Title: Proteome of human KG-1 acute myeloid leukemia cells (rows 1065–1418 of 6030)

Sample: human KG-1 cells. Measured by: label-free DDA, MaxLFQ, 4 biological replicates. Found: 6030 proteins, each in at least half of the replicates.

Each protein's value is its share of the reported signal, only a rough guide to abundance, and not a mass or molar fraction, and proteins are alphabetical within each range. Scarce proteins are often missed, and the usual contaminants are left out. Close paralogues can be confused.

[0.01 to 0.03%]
gene	protein
ACAD9	Complex I assembly factor ACAD9, mitochondrial
ACSL4	Long-chain-fatty-acid--CoA ligase 4
ACTL6A	Actin-like protein 6A
AHCTF1	Protein ELYS
AHCYL1	S-adenosylhomocysteine hydrolase-like protein 1
AIP	AH receptor-interacting protein
AK3	GTP:AMP phosphotransferase AK3, mitochondrial
ALDOC	Fructose-bisphosphate aldolase C
AMPD2	AMP deaminase 2
ANPEP	Aminopeptidase N
ANXA5	Annexin A5
AP1G1	AP-1 complex subunit gamma-1
AP2A2	AP-2 complex subunit alpha-2
AP2M1	AP-2 complex subunit mu
AP3B1	AP-3 complex subunit beta-1
AP3D1	AP-3 complex subunit delta-1
APMAP	Adipocyte plasma membrane-associated protein
APOBR	Apolipoprotein B receptor
AQR	RNA helicase aquarius
ARF4	ADP-ribosylation factor 4
ARGLU1	Arginine and glutamate-rich protein 1
ARHGAP15	Rho GTPase-activating protein 15
ARHGAP17	Rho GTPase-activating protein 17
ARHGAP25	Rho GTPase-activating protein 25
ARHGEF6	Rho guanine nucleotide exchange factor 6
ARL6IP5	PRA1 family protein 3
ARL8B	ADP-ribosylation factor-like protein 8B
ARMC6	Armadillo repeat-containing protein 6
ARRB1	Beta-arrestin-1
ATAD2	ATPase family AAA domain-containing protein 2
ATL3	Atlastin-3
ATP2B4	Plasma membrane calcium-transporting ATPase 4
ATP5F1D	ATP synthase F(1) complex subunit delta, mitochondrial
ATP5IF1	ATPase inhibitor, mitochondrial
ATP5MG	ATP synthase F(0) complex subunit g, mitochondrial
ATP6V1B2	V-type proton ATPase subunit B, brain isoform
ATP6V1C1	V-type proton ATPase subunit C 1
BAIAP2	BAR/IMD domain-containing adapter protein 2
BID	BH3-interacting domain death agonist
BTF3L4	Transcription factor BTF3 homolog 4
C9orf78	Splicing factor C9orf78
CARHSP1	Calcium-regulated heat-stable protein 1
CARS1	Cysteine--tRNA ligase, cytoplasmic
CBS	Cystathionine beta-synthase
CBX5	Chromobox protein homolog 5
CCDC124	Coiled-coil domain-containing protein 124
CCDC47	PAT complex subunit CCDC47
CCDC6	Coiled-coil domain-containing protein 6
CD99	CD99 antigen
CDC42BPA	Serine/threonine-protein kinase MRCK alpha
CDC73	Parafibromin
CDV3	Protein CDV3 homolog
CEBPZ	CCAAT/enhancer-binding protein zeta
CERT1	Ceramide transfer protein
CHERP	Calcium homeostasis endoplasmic reticulum protein
CHMP4B	Charged multivesicular body protein 4b
CIRBP	Cold-inducible RNA-binding protein
CLASP2	CLIP-associating protein 2
CLIC4	Chloride intracellular channel protein 4
CLNS1A	Methylosome subunit pICln
CLPX	ATP-dependent clpX-like chaperone, mitochondrial
CMPK1	UMP-CMP kinase
CNN2	Calponin-2
CNP	2',3'-cyclic-nucleotide 3'-phosphodiesterase
COMMD2	COMM domain-containing protein 2
COPE	Coatomer subunit epsilon
COPS2	COP9 signalosome complex subunit 2
CPSF1	Cleavage and polyadenylation specificity factor subunit 1
CPSF2	Cleavage and polyadenylation specificity factor subunit 2
CPSF7	Cleavage and polyadenylation specificity factor subunit 7
CRYZ	Quinone oxidoreductase
CSNK2B	Casein kinase II subunit beta
CTBP1	C-terminal-binding protein 1
CYP1B1	Cytochrome P450 1B1
DAZAP1	DAZ-associated protein 1
DCPS	m7GpppX diphosphatase
DCTN1	Dynactin subunit 1
DCTN2	Dynactin subunit 2
DCXR	L-xylulose reductase
DDX23	Probable ATP-dependent RNA helicase DDX23
DDX27	Probable ATP-dependent RNA helicase DDX27
DDX39A	ATP-dependent RNA helicase DDX39A
DDX42	ATP-dependent RNA helicase DDX42
DDX50	ATP-dependent RNA helicase DDX50
DDX54	ATP-dependent RNA helicase DDX54
DEF6	Differentially expressed in FDCP 6 homolog
DIS3	Exosome complex exonuclease RRP44
DNAJB11	DnaJ homolog subfamily B member 11
DNAJC2	DnaJ homolog subfamily C member 2
DNPEP	Aspartyl aminopeptidase
DOCK8	Dedicator of cytokinesis protein 8
DPY30	Protein dpy-30 homolog
EBP	3-beta-hydroxysteroid-Delta(8),Delta(7)-isomerase
ECI1	Enoyl-CoA delta isomerase 1, mitochondrial
EEA1	Early endosome antigen 1
EIF1	Eukaryotic translation initiation factor 1
EIF1AY	Eukaryotic translation initiation factor 1A, Y-chromosomal
EIF4E	Eukaryotic translation initiation factor 4E
ELOB	Elongin-B
EMC1	ER membrane protein complex subunit 1
EMD	Emerin
EML4	Echinoderm microtubule-associated protein-like 4
ENSA	Alpha-endosulfine
EPB41	Protein 4.1
ERGIC1	Endoplasmic reticulum-Golgi intermediate compartment protein 1
ERO1A	ERO1-like protein alpha
ETF1	Eukaryotic peptide chain release factor subunit 1
ETHE1	Persulfide dioxygenase ETHE1, mitochondrial
EXOC4	Exocyst complex component 4
FADS2	Acyl-CoA 6-desaturase
FAH	Fumarylacetoacetase
FANCI	Fanconi anemia group I protein
FDFT1	Squalene synthase
FMNL1	Formin-like protein 1
GALNT2	Polypeptide N-acetylgalactosaminyltransferase 2
GAPVD1	GTPase-activating protein and VPS9 domain-containing protein 1
GEMIN5	Gem-associated protein 5
GET3	ATPase GET3
GFUS	GDP-L-fucose synthase
GGCT	Gamma-glutamylcyclotransferase
GIGYF2	GRB10-interacting GYF protein 2
GMDS	GDP-mannose 4,6 dehydratase
GNB4	Guanine nucleotide-binding protein subunit beta-4
GORASP2	Golgi reassembly-stacking protein 2
GOT1	Aspartate aminotransferase, cytoplasmic
GPSM1	G-protein-signaling modulator 1
GRK2	Beta-adrenergic receptor kinase 1
GRPEL1	GrpE protein homolog 1, mitochondrial
GSDMD	Gasdermin-D
GSR	Glutathione reductase, mitochondrial
GTF2F2	General transcription factor IIF subunit 2
H2AC21	Histone H2A type 2-B
H2AX	Histone H2AX
HAT1	Histone acetyltransferase type B catalytic subunit
HBS1L	HBS1-like protein
HEXB	Beta-hexosaminidase subunit beta
HGH1	Protein HGH1 homolog
HLA-C	HLA class I histocompatibility antigen, C alpha chain
HLA-DRB1	HLA class II histocompatibility antigen, DRB1 beta chain
HM13	Signal peptide peptidase
HSD17B12	Very-long-chain 3-oxoacyl-CoA reductase
ICAM3	Intercellular adhesion molecule 3
IDH3B	Isocitrate dehydrogenase [NAD] subunit beta, mitochondrial
ILKAP	Integrin-linked kinase-associated serine/threonine phosphatase 2C
IMPDH1	Inosine-5'-monophosphate dehydrogenase 1
IRF2BP2	Interferon regulatory factor 2-binding protein 2
ITGA6	Integrin alpha-6
ITGB1	Integrin beta-1
ITPA	Inosine triphosphate pyrophosphatase
ITPR1	Inositol 1,4,5-trisphosphate-gated calcium channel ITPR1
ITPR2	Inositol 1,4,5-trisphosphate-gated calcium channel ITPR2
JPT1	Jupiter microtubule associated homolog 1
KCNAB2	Voltage-gated potassium channel subunit beta-2
KDM1A	Lysine-specific histone demethylase 1A
KIF2A	Kinesin-like protein KIF2A
KIF2C	Kinesin-like protein KIF2C
KIFC1	Kinesin-like protein KIFC1
KPNA1	Importin subunit alpha-5
KPNA4	Importin subunit alpha-3
LARP1	La-related protein 1
LETM1	Mitochondrial proton/calcium exchanger protein
LIG3	DNA ligase 3
LPXN	Leupaxin
LYPLA2	Acyl-protein thioesterase 2
MAD1L1	Mitotic spindle assembly checkpoint protein MAD1
MADD	MAP kinase-activating death domain protein
MAGOHB/MAGOH	Protein mago nashi homolog 2
MAN2C1	Alpha-mannosidase 2C1
MAPK14	Mitogen-activated protein kinase 14
MAT2B	Methionine adenosyltransferase 2 subunit beta
MBNL1	Muscleblind-like protein 1
MCCC2	Methylcrotonoyl-CoA carboxylase beta chain, mitochondrial
MCMBP	Mini-chromosome maintenance complex-binding protein
METAP1	Methionine aminopeptidase 1
METAP2	Methionine aminopeptidase 2
MLEC	Malectin
MMS19	MMS19 nucleotide excision repair protein homolog
MOGS	Mannosyl-oligosaccharide glucosidase
MPST	3-mercaptopyruvate sulfurtransferase
MRE11	Double-strand break repair protein MRE11
MRPL46	Large ribosomal subunit protein mL46
MTAP	S-methyl-5'-thioadenosine phosphorylase
MYCBP2	E3 ubiquitin-protein ligase MYCBP2
MYO1F	Unconventional myosin-If
NAA50	N-alpha-acetyltransferase 50
NAE1	NEDD8-activating enzyme E1 regulatory subunit
NCAPG	Condensin complex subunit 3
NCAPH	Condensin complex subunit 2
NCBP1	Nuclear cap-binding protein subunit 1
NCKAP1L	Nck-associated protein 1-like
NDUFA8	NADH dehydrogenase [ubiquinone] 1 alpha subcomplex subunit 8
NDUFB10	NADH dehydrogenase [ubiquinone] 1 beta subcomplex subunit 10
NDUFV1	NADH dehydrogenase [ubiquinone] flavoprotein 1, mitochondrial
NHP2	H/ACA ribonucleoprotein complex subunit 2
NIT2	Omega-amidase NIT2
NMT1	Glycylpeptide N-tetradecanoyltransferase 1
NOB1	RNA-binding protein NOB1
NOC2L	Nucleolar complex protein 2 homolog
NOC3L	Nucleolar complex protein 3 homolog
NRDC	Nardilysin
NSD3	Histone-lysine N-methyltransferase NSD3
NUP107	Nuclear pore complex protein Nup107
NUP160	Nuclear pore complex protein Nup160
NUP214	Nuclear pore complex protein Nup214
OGT	UDP-N-acetylglucosamine--peptide N-acetylglucosaminyltransferase 110 kDa subunit
OXSR1	Serine/threonine-protein kinase OSR1
PABPC4	Polyadenylate-binding protein 4
PARP10	Protein mono-ADP-ribosyltransferase PARP10
PCNP	PEST proteolytic signal-containing nuclear protein
PDCD4	Programmed cell death protein 4
PDS5A	Sister chromatid cohesion protein PDS5 homolog A
PFDN2	Prefoldin subunit 2
PFDN6	Prefoldin subunit 6
PGLS	6-phosphogluconolactonase
PGM2	Phosphopentomutase
PGRMC1	Membrane-associated progesterone receptor component 1
PHF5A	PHD finger-like domain-containing protein 5A
PITPNB	Phosphatidylinositol transfer protein beta isoform
PKN1	Serine/threonine-protein kinase N1
PLAA	Phospholipase A-2-activating protein
PLCB2	1-phosphatidylinositol 4,5-bisphosphate phosphodiesterase beta-2
PMPCB	Mitochondrial-processing peptidase subunit beta
POLD1	DNA polymerase delta catalytic subunit
POLDIP3	Polymerase delta-interacting protein 3
POLR1A	DNA-directed RNA polymerase I subunit RPA1
POLR1C	DNA-directed RNA polymerases I and III subunit RPAC1
POR	NADPH--cytochrome P450 reductase
PPA2	Inorganic pyrophosphatase 2, mitochondrial
PPIL1	Peptidyl-prolyl cis-trans isomerase-like 1
PPP2CA	Serine/threonine-protein phosphatase 2A catalytic subunit alpha isoform
PRKAR1A	cAMP-dependent protein kinase type I-alpha regulatory subunit
PRPF3	U4/U6 small nuclear ribonucleoprotein Prp3
PRPF31	U4/U6 small nuclear ribonucleoprotein Prp31
PRPF4	U4/U6 small nuclear ribonucleoprotein Prp4
PSMB3	Proteasome subunit beta type-3
PSMB4	Proteasome subunit beta type-4
PSMD14	26S proteasome non-ATPase regulatory subunit 14
PSMD4	26S proteasome non-ATPase regulatory subunit 4
PSMD5	26S proteasome non-ATPase regulatory subunit 5
PTCD3	Small ribosomal subunit protein mS39
PTPN1	Tyrosine-protein phosphatase non-receptor type 1
PTPN11	Tyrosine-protein phosphatase non-receptor type 11
PUS7	Pseudouridylate synthase 7 homolog
PYCR1	Pyrroline-5-carboxylate reductase 1, mitochondrial
PYCR2	Pyrroline-5-carboxylate reductase 2
RAB5C	Ras-related protein Rab-5C
RAB8A	Ras-related protein Rab-8A
RAD50	DNA repair protein RAD50
RASGRP2	RAS guanyl-releasing protein 2
RB1	Retinoblastoma-associated protein
RBM12	RNA-binding protein 12
RBM17	Splicing factor 45
RFC2	Replication factor C subunit 2
RFC3	Replication factor C subunit 3
RFC4	Replication factor C subunit 4
RFTN1	Raftlin
RNASET2	Ribonuclease T2
RO60	RNA-binding protein RO60
RPA2	Replication protein A 32 kDa subunit
RPL37A	Ribosomal protein L37a
RPL38	Large ribosomal subunit protein eL38
RPS24	Small ribosomal subunit protein eS24
RPS29	Small ribosomal subunit protein uS14
RPS6KA1	Ribosomal protein S6 kinase alpha-1
RPS6KA3	Ribosomal protein S6 kinase alpha-3
RRP1	Ribosomal RNA processing protein 1 homolog A
RRS1	Ribosome biogenesis regulatory protein homolog
SACM1L	Phosphatidylinositol-3-phosphatase SAC1
SAMM50	Sorting and assembly machinery component 50 homolog
SAR1A	Small COPII coat GTPase SAR1A
SART3	Spliceosome associated factor 3, U4/U6 recycling protein
SCCPDH	Saccharopine dehydrogenase-like oxidoreductase
SCRIB	Protein scribble homolog
SEC22B	Vesicle-trafficking protein SEC22b
SEC63	Translocation protein SEC63 homolog
SERPINB6	Serpin B6
SF3B5	Splicing factor 3B subunit 5
SGTA	Small glutamine-rich tetratricopeptide repeat-containing protein alpha
SH3BP1	SH3 domain-binding protein 1
SH3GLB1	Endophilin-B1
SKIC8	Superkiller complex protein 8
SLC16A1	Monocarboxylate transporter 1
SLC25A1	Tricarboxylate transport protein, mitochondrial
SLK	STE20-like serine/threonine-protein kinase
SLTM	SAFB-like transcription modulator
SMARCC2	SWI/SNF complex subunit SMARCC2
SMARCD2	SWI/SNF-related matrix-associated actin-dependent regulator of chromatin subfamily D member 2
SMS	Spermine synthase
SMU1	WD40 repeat-containing protein SMU1
SNRPB/SNRPN	Small nuclear ribonucleoprotein-associated proteins B and B'
SNW1	SNW domain-containing protein 1
SNX1	Sorting nexin-1
SNX3	Sorting nexin-3
SRCAP	Helicase SRCAP
SRP54	Signal recognition particle subunit SRP54
SRRM1	Serine/arginine repetitive matrix protein 1
SRSF10	Serine/arginine-rich splicing factor 10
SSBP1	Single-stranded DNA-binding protein, mitochondrial
SSR1	Translocon-associated protein subunit alpha
STAU2	Double-stranded RNA-binding protein Staufen homolog 2
STIM1	Stromal interaction molecule 1
SUCLA2	Succinate--CoA ligase [ADP-forming] subunit beta, mitochondrial
SUCLG2	Succinate--CoA ligase [GDP-forming] subunit beta, mitochondrial
SUMO1	Small ubiquitin-related modifier 1
SUPT6H	Transcription elongation factor SPT6
SYMPK	Symplekin
TAPBP	Tapasin
TBCE	Tubulin-specific chaperone E
TBL1XR1	F-box-like/WD repeat-containing protein TBL1XR1
TBL3	Transducin beta-like protein 3
TCERG1	Transcription elongation regulator 1
TECR	Very-long-chain enoyl-CoA reductase
TES	Testin
THOC3	THO complex subunit 3
TIAL1	Nucleolysin TIAR
TIMM13	Mitochondrial import inner membrane translocase subunit Tim13
TIMM50	Mitochondrial import inner membrane translocase subunit TIM50
TIPRL	TIP41-like protein
TMA7	Translation machinery-associated protein 7
TMED9	Transmembrane emp24 domain-containing protein 9
TMEM109	Voltage-gated monoatomic cation channel TMEM109
TMEM43	Transmembrane protein 43
TMOD3	Tropomodulin-3
TOMM34	Mitochondrial import receptor subunit TOM34
TOR1AIP1	Torsin-1A-interacting protein 1
TRIM4	E3 ubiquitin-protein ligase TRIM4
TRPS1	Zinc finger transcription factor Trps1
TSNAX	Translin-associated protein X
TTI1	TELO2-interacting protein 1 homolog
TXLNA	Alpha-taxilin
TXNDC12	Thioredoxin domain-containing protein 12
TXNRD1	Thioredoxin reductase 1, cytoplasmic
UBA6	Ubiquitin-like modifier-activating enzyme 6
UBE2O	(E3-independent) E2 ubiquitin-conjugating enzyme
UBR5	E3 ubiquitin-protein ligase UBR5
UBXN7	UBX domain-containing protein 7
UCHL3	Ubiquitin carboxyl-terminal hydrolase isozyme L3
UHRF1	E3 ubiquitin-protein ligase UHRF1
UQCRB	Cytochrome b-c1 complex subunit 7
UROD	Uroporphyrinogen decarboxylase
USP24	Ubiquitin carboxyl-terminal hydrolase 24
USP39	Ubiquitin carboxyl-terminal hydrolase 39
USP9X	Ubiquitin carboxyl-terminal hydrolase 9X
VAV1	Proto-oncogene vav
VBP1	Prefoldin subunit 3
VCPIP1	Deubiquitinating protein VCPIP1
VPS29	Vacuolar protein sorting-associated protein 29
WDHD1	WD repeat and HMG-box DNA-binding protein 1
WDR36	WD repeat-containing protein 36
XAB2	Pre-mRNA-splicing factor SYF1
XPNPEP1	Xaa-Pro aminopeptidase 1
YY1	Transcriptional repressor protein YY1
ZFR	Zinc finger RNA-binding protein
ZRANB2	Zinc finger Ran-binding domain-containing protein 2